**Ccdc88a Coiled coil domain containing 88A, Rattus norvegicus**

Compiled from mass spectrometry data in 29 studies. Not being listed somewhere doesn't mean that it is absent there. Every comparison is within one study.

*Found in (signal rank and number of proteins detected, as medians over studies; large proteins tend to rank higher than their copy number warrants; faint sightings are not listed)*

  spinal cord: no. 1400 of 6700 (2 studies, 460 to 2400)
  cortical neurons: no. 1300 of 4700 (1 study)
  spermatids: no. 1300 of 4200 (1 study)
  spermatocytes: no. 1400 of 4300 (1 study)
  cultured neuronal cells: no. 1800 of 6300 (1 study)
  hippocampus: no. 1700 of 5600 (5 studies, 1200 to 4300)
  PC12 cells: no. 1600 of 3900 (1 study)
  frontal cortex: no. 2000 of 5800 (2 studies, 1300 to 2700)
  nucleus accumbens: no. 2000 of 5900 (2 studies, 1900 to 2100)
  neurointermediate lobe of pituitary: no. 2600 of 7400 (2 studies, 2400 to 2800)
  cerebral cortex: no. 2000 of 3900 (1 study)
  INS-1E cells: no. 3200 of 10000 (1 study)
  primitive heart tube: no. 2700 of 7100 (1 study)
  oligodendrocyte precursor cells: no. 1900 of 3400 (1 study)
  medial prefrontal cortex: no. 2300 of 4500 (1 study)
  R28 cells: no. 2300 of 4200 (1 study)
  heart primordium: no. 3100 of 7200 (1 study)
  medial amygdala: no. 2900 of 4500 (1 study)
  cerebellar white matter: no. 3100 of 4900 (1 study)
  cerebellum molecular layer: no. 3400 of 5100 (1 study)
  NR8383 cells: no. 4000 of 6000 (1 study)
  heart: no. 4500 of 6700 (1 study)

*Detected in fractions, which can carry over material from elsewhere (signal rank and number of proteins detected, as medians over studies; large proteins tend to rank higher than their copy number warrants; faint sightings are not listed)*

  frontal cortex, synaptosomes: no. 1000 of 6700 (1 study)
  INS-1E cells, cytoplasm: no. 1500 of 6800 (1 study)

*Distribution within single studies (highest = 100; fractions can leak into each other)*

  fractions of INS-1E cells: cytoplasm 100, whole 31, nucleus 24, membranes 5

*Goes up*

  1 day of differentiation vs undifferentiated myoblasts [membrane-enriched fraction of rat L6 myoblast cell line differentiated into myotubes]: 1.3x (n=3)

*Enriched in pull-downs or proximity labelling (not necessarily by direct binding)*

  AKAP2 immunoprecipitation vs control IgG [anti-AKAP2 immunoprecipitations from primary rat cardiac fibroblasts]: quantified only in AKAP2 IP (n=3)
  TTBK2 pull-down vs GFP control [streptavidin pull-downs of biotinylated proteins from cultured rat cortical neurons expressing BioID2 fusions]: 25x (n=3)

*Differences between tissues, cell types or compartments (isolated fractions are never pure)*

  cytoplasm vs total lysate [Rattus norvegicus INS-1E cells]: 2.4x higher (n=3)
  membrane fraction vs total lysate [Rattus norvegicus INS-1E cells]: 8x lower (n=3)

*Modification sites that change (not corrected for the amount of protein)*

  S1056 phosphorylation (D3ZYD7): thapsigargin vs untreated [differentiated rat L6 myotubes]: quantified only in thapsigargin (n=4)
  S1056 phosphorylation (D3ZYD7): hyperosmotic stress vs untreated [differentiated rat L6 myotubes]: 4.1x higher (n=3)
  S1223 and/or S1227 phosphorylation (D3ZYD7): hyperosmotic stress vs untreated [differentiated rat L6 myotubes]: 3.8x lower (n=3)
  S1343 phosphorylation (D3ZYD7): TPA vs untreated [differentiated rat L6 myotubes]: 2.6x lower (n=3)
  S1343 phosphorylation (D3ZYD7): hyperosmotic stress vs untreated [differentiated rat L6 myotubes]: 5.8x lower (n=3)
  S1429 phosphorylation (D3ZYD7): thapsigargin vs untreated [differentiated rat L6 myotubes]: 18x higher (n=4)
  S1434 phosphorylation (D3ZYD7): thapsigargin vs untreated [differentiated rat L6 myotubes]: 18x higher (n=4)